Saccharomyces cerevisiae TRP2, Anthranilate synthase component 1

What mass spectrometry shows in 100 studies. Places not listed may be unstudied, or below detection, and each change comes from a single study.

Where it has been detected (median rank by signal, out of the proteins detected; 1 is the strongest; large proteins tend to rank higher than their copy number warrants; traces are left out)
cultured cells	rank 410 of 2800 (91 studies, middle half 330 to 550)
meiotic cells	rank 900 of 2600 (1 study)
colonies	rank 950 of 2500 (1 study)

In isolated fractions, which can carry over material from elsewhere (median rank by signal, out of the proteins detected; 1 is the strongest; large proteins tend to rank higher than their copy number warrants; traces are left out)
cultured cells, soluble fraction	rank 300 of 2200 (4 studies, 260 to 400)
cultured cells, nucleus	rank 430 of 3400 (2 studies, 340 to 520)
cultured cells, cytosol	rank 380 of 2600 (1 study)
cultured cells, ribosomes	rank 360 of 1900 (1 study)
cultured cells, chromatin	rank 580 of 4300 (2 studies, 550 to 610)
cultured cells, insoluble fraction	rank 830 of 2800 (1 study)

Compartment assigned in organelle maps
cytosol	yeast cells

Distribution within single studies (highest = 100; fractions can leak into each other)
fractions of cultured cells: whole 100, crude membranes 19, carbonate-washed membranes 18, ER membranes, Rtn1 immunoisolation 18
fractions of cultured cells: 100 kDa filter retentate 100, 50 kDa filter retentate 70, 30 kDa filter retentate 15
fractions of cultured cells: cytosol 100, 3,000 g pellet 25, 1,000 g pellet 23, 12,000 g pellet 21, down to 78,000 g pellet 8

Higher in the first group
Zeocin vs untreated, in wild-type cells [chromatin fraction of alpha-factor G1-arrested Saccharomyces cerevisiae cells]: 1.3× (n=3)
42 °C for 60 min vs 25 °C, Hsf1-depleted Msn2/4-deleted cells [Saccharomyces cerevisiae cells]: 1.9× (n=3)
37 °C for 60 min vs 25 °C, Hsf1-depleted Msn2/4-deleted cells [Saccharomyces cerevisiae cells]: 1.9× (n=3)
Hsf1 depletion with Msn2/Msn4 deletion vs wild type, at 37 °C for 60 min [Saccharomyces cerevisiae cells]: 4.3× (n=3)
42 °C for 30 min vs 25 °C, Hsf1-depleted Msn2/4-deleted cells [Saccharomyces cerevisiae anchor-away strain cells]: 2.1× (n=3)
Hsf1 depletion with Msn2/Msn4 deletion vs control strain, at 42 °C for 30 min [Saccharomyces cerevisiae anchor-away strain cells]: 1.6× (n=3)
pho81 deletion vs wild type, both under phosphate starvation [Saccharomyces cerevisiae W303-derived yeast cells]: 1.6× (n=3)
atg13 pho81 double deletion vs wild type, both under phosphate starvation [Saccharomyces cerevisiae W303-derived yeast cells]: 1.5× (n=3)
desiccated and rehydrated soluble fraction vs total lysate [clarified lysate of Saccharomyces cerevisiae BY4742 cells from log-phase culture]: 2× (n=3)

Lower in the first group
37 °C for 60 min vs 25 °C, wild type [Saccharomyces cerevisiae cells]: 1.8× (n=3)
10 mM 3-AT (15 min) vs untreated, monosome fraction [sucrose gradient fractions of formaldehyde-crosslinked cytoplasmic extracts from Saccharomyces cerevisiae BY4741 cells]: 3.1× (n=4)

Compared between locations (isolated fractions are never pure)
Elo3-isolated ER membranes vs whole cell lysate [Saccharomyces cerevisiae cells expressing Elo3 bait grown in SCD complete medium]: 2.6× lower (n=3)
Rtn1-isolated ER membranes vs whole cell lysate [Saccharomyces cerevisiae cells expressing Rtn1 bait grown in SCD complete medium]: 2.3× lower (n=3)